## DYRK1A, Dual-specificity kinase in Gallus gallus

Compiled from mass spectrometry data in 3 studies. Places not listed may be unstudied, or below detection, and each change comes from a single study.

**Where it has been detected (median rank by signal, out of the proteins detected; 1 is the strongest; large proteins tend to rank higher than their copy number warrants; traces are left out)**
- brain [rank 2600 of 6300 (1 study)]
- bursa of Fabricius (Gallus gallus with Reticuloendotheliosis virus) [rank 2800 of 5600 (1 study)]
- chondrogenic micromass culture [rank 3800 of 5900 (1 study)]